## Bos taurus Proteasome subunit alpha type-2 (PSMA2)

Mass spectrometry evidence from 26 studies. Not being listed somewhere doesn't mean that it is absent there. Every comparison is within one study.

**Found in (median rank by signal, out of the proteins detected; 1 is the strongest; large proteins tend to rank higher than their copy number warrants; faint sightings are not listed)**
  liver: no. 140 of 720 (1 study)
  submandibular gland: no. 460 of 3100 (1 study)
  anterior pituitary: no. 540 of 3800 (1 study)
  rumen wall: no. 270 of 560 (1 study)
  blastocyst: no. 520 of 2000 (1 study)
  8-12 cell embryo: no. 480 of 1600 (1 study)
  4-6 cell embryo: no. 540 of 1600 (1 study)
  myoblasts: no. 960 of 4800 (1 study)
  longissimus thoracis muscle: no. 340 of 600 (1 study)
  embryo: no. 630 of 1700 (1 study)
  soft palate epithelial cells (Bos taurus with Foot-and-mouth disease virus): no. 780 of 2400 (1 study)
  kidney: no. 1100 of 5200 (1 study)
  rumen epithelium: no. 890 of 3000 (1 study)
  corpus luteum: no. 690 of 1700 (1 study)
  milk somatic cells: no. 650 of 1500 (1 study)
  sperm: no. 710 of 1700 (3 studies, 530 to 770)
  skeletal muscle: no. 540 of 940 (1 study)
  granulosa cells: no. 1400 of 4100 (1 study)
  cumulus cells: no. 1000 of 2100 (1 study)
  testis: no. 1500 of 4400 (1 study)
  arcuate nucleus: no. 1800 of 4300 (1 study)
  peripheral blood lymphocytes: no. 1300 of 1900 (1 study)
  MDBK cells: no. 2100 of 3100 (1 study)
  MDBK cells (Bos taurus with Caprine alphaherpesvirus 1): no. 2100 of 3100 (1 study)

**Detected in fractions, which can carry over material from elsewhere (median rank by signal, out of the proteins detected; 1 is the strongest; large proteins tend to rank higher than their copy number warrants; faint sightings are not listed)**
  fetal bovine serum, small extracellular vesicles: no. 120 of 800 (1 study)
  lens cortex, insoluble fraction: no. 260 of 1200 (1 study)
  seminal plasma, extracellular vesicles: no. 350 of 1800 (1 study)
  uterine fluid, extracellular vesicles: no. 600 of 2100 (1 study)

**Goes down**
  heat inactivation after EV depletion vs no heat inactivation — small extracellular vesicles isolated by ultracentrifugation from foetal bovine serum — 4.1x (n=3)

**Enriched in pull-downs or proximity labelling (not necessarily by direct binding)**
  anti-PA200 pull-down vs OX8 control antibody pull-down — immunoprecipitates from bovine testis — 69x (n=4)
  MCP21 (anti-alpha2) pull-down vs OX8 control antibody pull-down — immunoprecipitates from bovine testis — 370x (n=4)
  anti-alpha4s pull-down vs OX8 control antibody pull-down — immunoprecipitates from bovine testis — 140x (n=4)

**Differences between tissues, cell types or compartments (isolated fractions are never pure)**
  outer cortex region 2 vs inner cortex — insoluble fraction of lens cortex fiber cells from bovine lenses — 1.8x lower (n=4)